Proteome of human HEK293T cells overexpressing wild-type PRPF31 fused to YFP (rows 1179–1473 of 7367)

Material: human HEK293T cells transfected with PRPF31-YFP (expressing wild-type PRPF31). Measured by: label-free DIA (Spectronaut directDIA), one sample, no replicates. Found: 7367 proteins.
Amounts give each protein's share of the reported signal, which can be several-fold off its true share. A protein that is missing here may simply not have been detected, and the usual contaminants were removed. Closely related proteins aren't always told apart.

gene	protein	abundance (%)
MTDH	Protein LYRIC	0.013
THOC2	THO complex subunit 2	0.013
PSMF1	Proteasome inhibitor PI31 subunit	0.013
ZC3H15	Zinc finger CCCH domain-containing protein 15	0.013
HEXB	Beta-hexosaminidase subunit beta	0.013
RBM25	RNA-binding protein 25	0.013
MOB1B	MOB kinase activator 1B	0.013
MRI1	Methylthioribose-1-phosphate isomerase	0.013
SNRPB2	U2 small nuclear ribonucleoprotein B''	0.013
RPS23	Small ribosomal subunit protein uS12	0.013
UFM1	Ubiquitin-fold modifier 1	0.013
GALK1	Galactokinase	0.013
CHUK	Inhibitor of nuclear factor kappa-B kinase subunit alpha	0.013
PREP	Prolyl endopeptidase	0.012
SEC11A	Signal peptidase complex catalytic subunit SEC11A	0.012
NHP2	H/ACA ribonucleoprotein complex subunit 2	0.012
UCHL5	Ubiquitin carboxyl-terminal hydrolase isozyme L5	0.012
CUL3	Cullin-3	0.012
LAP3	Cytosol aminopeptidase	0.012
SEPTIN11	Septin-11	0.012
CYC1	Cytochrome c1, heme protein, mitochondrial	0.012
NDUFS2	NADH dehydrogenase [ubiquinone] iron-sulfur protein 2, mitochondrial	0.012
BCAT1	Branched-chain-amino-acid aminotransferase, cytosolic	0.012
AP1M1	AP-1 complex subunit mu-1	0.012
USO1	General vesicular transport factor p115	0.012
ESD	S-formylglutathione hydrolase	0.012
ASS1	Argininosuccinate synthase	0.012
IRGQ	Immunity-related GTPase family Q protein	0.012
HAT1	Histone acetyltransferase type B catalytic subunit	0.012
DDX19A	ATP-dependent RNA helicase DDX19A	0.012
PDLIM5	PDZ and LIM domain protein 5	0.012
DBN1	Drebrin	0.012
PRP4K	Serine/threonine-protein kinase PRP4 homolog	0.012
PTPN11	Tyrosine-protein phosphatase non-receptor type 11	0.012
NOP16	Nucleolar protein 16	0.012
NCAPH	Condensin complex subunit 2	0.012
SEC61A1	Protein transport protein Sec61 subunit alpha isoform 1	0.012
PWP1	Periodic tryptophan protein 1 homolog	0.012
WBP2	WW domain-binding protein 2	0.012
COLGALT1	Procollagen galactosyltransferase 1	0.012
CNP	2',3'-cyclic-nucleotide 3'-phosphodiesterase	0.012
LIG3	DNA ligase 3	0.012
CHMP2A	Charged multivesicular body protein 2a	0.012
SEC13	Protein SEC13 homolog	0.012
NIPSNAP2	Protein NipSnap homolog 2	0.012
LANCL1	Glutathione S-transferase LANCL1	0.012
TMEM43	Transmembrane protein 43	0.012
SEPTIN2	Septin-2	0.012
PRKAR2A	cAMP-dependent protein kinase type II-alpha regulatory subunit	0.012
SUPT4H1	Transcription elongation factor SPT4	0.012
COPG1	Coatomer subunit gamma-1	0.012
SLC3A2	Amino acid transporter heavy chain SLC3A2	0.012
TIPRL	TIP41-like protein	0.012
HK2	Hexokinase-2	0.012
SAP18	Histone deacetylase complex subunit SAP18	0.012
PSAP	Prosaposin	0.012
DRG2	Developmentally-regulated GTP-binding protein 2	0.012
DIAPH1	Protein diaphanous homolog 1	0.012
EPB41L2	Band 4.1-like protein 2	0.012
NDUFAF2	NADH dehydrogenase [ubiquinone] 1 alpha subcomplex assembly factor 2	0.012
MRPS28	Small ribosomal subunit protein bS1m	0.012
RFC4	Replication factor C subunit 4	0.012
DYNC1LI1	Cytoplasmic dynein 1 light intermediate chain 1	0.012
NOMO3/NOMO2	BOS complex subunit NOMO3	0.012
PQBP1	Polyglutamine-binding protein 1	0.012
SCO1	Protein SCO1 homolog, mitochondrial	0.012
RAD50	DNA repair protein RAD50	0.012
XRCC1	DNA repair protein XRCC1	0.012
GAR1	H/ACA ribonucleoprotein complex subunit 1	0.012
KLC4	Kinesin light chain 4	0.012
DNAJB11	DnaJ homolog subfamily B member 11	0.012
RAB5C	Ras-related protein Rab-5C	0.012
NOL8	Nucleolar protein 8	0.012
HDDC2	5'-deoxynucleotidase HDDC2	0.012
SEC24C	Protein transport protein Sec24C	0.012
AASDHPPT	L-aminoadipate-semialdehyde dehydrogenase-phosphopantetheinyl transferase	0.012
TIA1	Cytotoxic granule associated RNA binding protein TIA1	0.012
DHX57	Putative ATP-dependent RNA helicase DHX57	0.012
TRMT10C	tRNA methyltransferase 10 homolog C	0.012
VAPA	Vesicle-associated membrane protein-associated protein A	0.012
ECPAS	Proteasome adapter and scaffold protein ECM29	0.012
SMARCC1	SWI/SNF complex subunit SMARCC1	0.012
COIL	Coilin	0.012
RRS1	Ribosome biogenesis regulatory protein homolog	0.012
DCUN1D5	DCN1-like protein 5	0.012
BLVRB	Flavin reductase (NADPH)	0.012
CNOT1	CCR4-NOT transcription complex subunit 1	0.012
ACOT1	Acyl-coenzyme A thioesterase 1	0.012
CENPB	Major centromere autoantigen B	0.012
GGCT	Gamma-glutamylcyclotransferase	0.012
UFD1	Ubiquitin recognition factor in ER-associated degradation protein 1	0.012
ALDH1B1	Aldehyde dehydrogenase X, mitochondrial	0.012
RCN1	Reticulocalbin-1	0.012
DDX54	ATP-dependent RNA helicase DDX54	0.011
RBM42	RNA-binding protein 42	0.011
CLTB	Clathrin light chain B	0.011
TMCO1	Calcium load-activated calcium channel	0.011
GFM1	Elongation factor G, mitochondrial	0.011
NCBP1	Nuclear cap-binding protein subunit 1	0.011
AKR1A1	Aldo-keto reductase family 1 member A1	0.011
PFKM	ATP-dependent 6-phosphofructokinase, muscle type	0.011
CRKL	Crk-like protein	0.011
HDGFL3	Hepatoma-derived growth factor-related protein 3	0.011
CUL1	Cullin-1	0.011
YY1	Transcriptional repressor protein YY1	0.011
TOMM70	Mitochondrial import receptor subunit TOM70	0.011
TWF1	Twinfilin-1	0.011
DDX42	ATP-dependent RNA helicase DDX42	0.011
TSFM	Elongation factor Ts, mitochondrial	0.011
NOB1	RNA-binding protein NOB1	0.011
DDX20	Probable ATP-dependent RNA helicase DDX20	0.011
PTPN1	Tyrosine-protein phosphatase non-receptor type 1	0.011
TBCE	Tubulin-specific chaperone E	0.011
CAPN2	Calpain-2 catalytic subunit	0.011
PNO1	RNA-binding protein PNO1	0.011
MRPL22	Large ribosomal subunit protein uL22m	0.011
CPVL	Probable serine carboxypeptidase CPVL	0.011
DPYSL3	Dihydropyrimidinase-related protein 3	0.011
SNW1	SNW domain-containing protein 1	0.011
USP7	Ubiquitin carboxyl-terminal hydrolase 7	0.011
RFC5	Replication factor C subunit 5	0.011
CSNK2A2	Casein kinase II subunit alpha'	0.011
GNL2	Nucleolar GTP-binding protein 2	0.011
COPG2	Coatomer subunit gamma-2	0.011
PRKACB	cAMP-dependent protein kinase catalytic subunit beta	0.011
ADPRS	ADP-ribosylhydrolase ARH3	0.011
DCTN3	Dynactin subunit 3	0.011
CDC73	Parafibromin	0.011
ENOPH1	Enolase-phosphatase E1	0.011
EXOSC2	Exosome complex component RRP4	0.011
XPOT	Exportin-T	0.011
ARL1	ADP-ribosylation factor-like protein 1	0.011
PSMG2	Proteasome assembly chaperone 2	0.011
RHOT2	Mitochondrial Rho GTPase 2	0.011
UGP2	UTP--glucose-1-phosphate uridylyltransferase	0.011
FAM50A	Protein FAM50A	0.011
TCEA1	Transcription elongation factor A protein 1	0.011
IDH1	Isocitrate dehydrogenase [NADP] cytoplasmic	0.011
SRP54	Signal recognition particle subunit SRP54	0.011
NMT1	Glycylpeptide N-tetradecanoyltransferase 1	0.011
NPLOC4	Nuclear protein localization protein 4 homolog	0.011
SYPL1	Synaptophysin-like protein 1	0.011
NUP88	Nuclear pore complex protein Nup88	0.011
PYGB	Glycogen phosphorylase, brain form	0.011
ARPC5L	Actin-related protein 2/3 complex subunit 5-like protein	0.011
CDK4	Cyclin-dependent kinase 4	0.011
NDRG1	Protein NDRG1	0.011
ERO1A	ERO1-like protein alpha	0.011
SYNGR2	Synaptogyrin-2	0.011
UBLCP1	Ubiquitin-like domain-containing CTD phosphatase 1	0.011
MTHFD1L	Monofunctional C1-tetrahydrofolate synthase, mitochondrial	0.011
CCT6B	T-complex protein 1 subunit zeta-2	0.011
PELP1	Proline-, glutamic acid- and leucine-rich protein 1	0.011
CHERP	Calcium homeostasis endoplasmic reticulum protein	0.011
USP11	Ubiquitin carboxyl-terminal hydrolase 11	0.011
XPO7	Exportin-7	0.011
FAM98B	Protein FAM98B	0.011
DPM1	Dolichol-phosphate mannosyltransferase subunit 1	0.011
ANXA11	Annexin A11	0.011
FAM162A	Protein FAM162A	0.011
ATXN10	Ataxin-10	0.011
FAF2	FAS-associated factor 2	0.011
UBTF	Nucleolar transcription factor 1	0.011
PPA2	Inorganic pyrophosphatase 2, mitochondrial	0.011
UBE2T	Ubiquitin-conjugating enzyme E2 T	0.011
NDUFS7	NADH dehydrogenase [ubiquinone] iron-sulfur protein 7, mitochondrial	0.011
EDC3	Enhancer of mRNA-decapping protein 3	0.011
DIABLO	Diablo IAP-binding mitochondrial protein	0.011
OGDH	2-oxoglutarate dehydrogenase complex component E1	0.011
PUS7	Pseudouridylate synthase 7 homolog	0.011
NUP160	Nuclear pore complex protein Nup160	0.011
SCARB1	Scavenger receptor class B member 1	0.011
GFPT1	Glutamine--fructose-6-phosphate aminotransferase [isomerizing] 1	0.011
CYFIP1	Cytoplasmic FMR1-interacting protein 1	0.011
EIF2B5	Translation initiation factor eIF2B subunit epsilon	0.011
NUP85	Nuclear pore complex protein Nup85	0.011
SAMHD1	Deoxynucleoside triphosphate triphosphohydrolase SAMHD1	0.011
DFFA	DNA fragmentation factor subunit alpha	0.011
CZIB	CXXC motif containing zinc binding protein	0.011
KIF11	Kinesin-like protein KIF11	0.011
LTV1	Protein LTV1 homolog	0.011
KIF5C	Kinesin heavy chain isoform 5C	0.011
UBE2O	(E3-independent) E2 ubiquitin-conjugating enzyme	0.011
MTAP	S-methyl-5'-thioadenosine phosphorylase	0.011
CEBPZ	CCAAT/enhancer-binding protein zeta	0.01
PSMG1	Proteasome assembly chaperone 1	0.01
KLC2	Kinesin light chain 2	0.01
SEC23IP	SEC23-interacting protein	0.01
LYPLA1	Acyl-protein thioesterase 1	0.01
MRPL45	Large ribosomal subunit protein mL45	0.01
ABCD3	ATP-binding cassette sub-family D member 3	0.01
MRPS2	Small ribosomal subunit protein uS2m	0.01
HMGA1	High mobility group protein HMG-I/HMG-Y	0.01
RAVER1	Ribonucleoprotein PTB-binding 1	0.01
COPS3	COP9 signalosome complex subunit 3	0.01
GK	Glycerol kinase	0.01
COPZ1	Coatomer subunit zeta-1	0.01
RPS6KA3	Ribosomal protein S6 kinase alpha-3	0.01
SYAP1	Synapse-associated protein 1	0.01
GPKOW	G-patch domain and KOW motifs-containing protein	0.01
ACO2	Aconitate hydratase, mitochondrial	0.01
CCDC47	PAT complex subunit CCDC47	0.01
MRPS18B	Small ribosomal subunit protein mS40	0.01
QKI	KH domain-containing RNA-binding protein QKI	0.01
SKIC8	Superkiller complex protein 8	0.01
VPS29	Vacuolar protein sorting-associated protein 29	0.01
PRPF40A	Pre-mRNA-processing factor 40 homolog A	0.01
RGPD3	RanBP2-like and GRIP domain-containing protein 3	0.01
ARF5	ADP-ribosylation factor 5	0.01
EPB41L3	Band 4.1-like protein 3	0.01
MORC3	MORC family CW-type zinc finger protein 3	0.01
RFC3	Replication factor C subunit 3	0.01
WDR12	Ribosome biogenesis protein WDR12	0.01
NTMT1	N-terminal Xaa-Pro-Lys N-methyltransferase 1	0.01
LETM1	Mitochondrial proton/calcium exchanger protein	0.01
EXOSC8	Exosome complex component RRP43	0.01
AK1	Adenylate kinase isoenzyme 1	0.01
MPI	Mannose-6-phosphate isomerase	0.01
SCAF4	SR-related and CTD-associated factor 4	0.01
RALB	Ras-related protein Ral-B	0.01
CSNK1A1	Casein kinase I isoform alpha	0.01
AKT1	RAC-alpha serine/threonine-protein kinase	0.01
SRSF5	Serine/arginine-rich splicing factor 5	0.01
RAD23A	UV excision repair protein RAD23 homolog A	0.01
SNX2	Sorting nexin-2	0.01
UTP15	U3 small nucleolar RNA-associated protein 15 homolog	0.01
DENR	Density-regulated protein	0.01
RAB10	Ras-related protein Rab-10	0.01
RAB2A	Ras-related protein Rab-2A	0.01
PRKAR1A	cAMP-dependent protein kinase type I-alpha regulatory subunit	0.01
KIFBP	KIF-binding protein	0.01
NCKAP1	Nck-associated protein 1	0.01
DDX56	Probable ATP-dependent RNA helicase DDX56	0.01
CLINT1	Clathrin interactor 1	0.01
VTA1	Vacuolar protein sorting-associated protein VTA1 homolog	0.01
SNX12	Sorting nexin-12	0.01
RRP9	U3 small nucleolar RNA-interacting protein 2	0.01
PPP2R5D	Serine/threonine-protein phosphatase 2A 56 kDa regulatory subunit delta isoform	0.0099
AGL	Glycogen debranching enzyme	0.0099
EMC1	ER membrane protein complex subunit 1	0.0099
PLPBP	Pyridoxal phosphate homeostasis protein	0.0099
IPO9	Importin-9	0.0099
PPP4R3A	Serine/threonine-protein phosphatase 4 regulatory subunit 3A	0.0099
ZC3H11A	Zinc finger CCCH domain-containing protein 11A	0.0099
AIP	AH receptor-interacting protein	0.0099
SRPRA	Signal recognition particle receptor subunit alpha	0.0099
NAPA	Alpha-soluble NSF attachment protein	0.0099
YTHDF3	YTH domain-containing family protein 3	0.0099
VPS50	Syndetin	0.0099
RNASEH2A	Ribonuclease H2 subunit A	0.0099
CD47	Leukocyte surface antigen CD47	0.0099
AP3B1	AP-3 complex subunit beta-1	0.0098
GHITM	Growth hormone-inducible transmembrane protein	0.0098
NUP98	Nuclear pore complex protein Nup98-Nup96	0.0098
SORD	Sorbitol dehydrogenase	0.0098
UBE2A	Ubiquitin-conjugating enzyme E2 A	0.0098
AAAS	Aladin	0.0098
MRPL17	Large ribosomal subunit protein bL17m	0.0098
METAP2	Methionine aminopeptidase 2	0.0098
GLMN	Glomulin	0.0098
ESYT1	Extended synaptotagmin-1	0.0098
GTF2H2C	General transcription factor IIH subunit 2-like protein	0.0097
CADM1	Cell adhesion molecule 1	0.0097
DCTN1	Dynactin subunit 1	0.0097
NUP210	Nuclear pore membrane glycoprotein 210	0.0097
MTPN	Myotrophin	0.0097
SRSF10	Serine/arginine-rich splicing factor 10	0.0097
IMP4	U3 small nucleolar ribonucleoprotein protein IMP4	0.0097
HYPK	Huntingtin-interacting protein K	0.0097
PHF6	PHD finger protein 6	0.0097
CFL2	Cofilin-2	0.0097
GNS	N-acetylglucosamine-6-sulfatase	0.0097
PDE12	2',5'-phosphodiesterase 12	0.0096
BRD2	Bromodomain-containing protein 2	0.0096
AK6	Adenylate kinase isoenzyme 6	0.0096
NOL11	Nucleolar protein 11	0.0096
NTPCR	Cancer-related nucleoside-triphosphatase	0.0096
XPNPEP1	Xaa-Pro aminopeptidase 1	0.0096
GAPVD1	GTPase-activating protein and VPS9 domain-containing protein 1	0.0096
PUS1	Pseudouridylate synthase 1 homolog	0.0096
AFG3L2	Mitochondrial inner membrane m-AAA protease component AFG3L2	0.0096
ARPC5	Actin-related protein 2/3 complex subunit 5	0.0096
EXOSC4	Exosome complex component RRP41	0.0096
RAB33B	Ras-related protein Rab-33B	0.0096
POLR2B	DNA-directed RNA polymerase II subunit RPB2	0.0096
POLE3	DNA polymerase epsilon subunit 3	0.0095
DAD1	Dolichyl-diphosphooligosaccharide--protein glycosyltransferase subunit DAD1	0.0095
NNT	NAD(P) transhydrogenase, mitochondrial	0.0095
MRPL37	Large ribosomal subunit protein mL37	0.0095
PCNP	PEST proteolytic signal-containing nuclear protein	0.0095
SERPINH1	Serpin H1	0.0095
DCTPP1	dCTP pyrophosphatase 1	0.0095
DNAJC2	DnaJ homolog subfamily C member 2	0.0095
MRPL38	Large ribosomal subunit protein mL38	0.0094
CKS1B	Cyclin-dependent kinases regulatory subunit 1	0.0094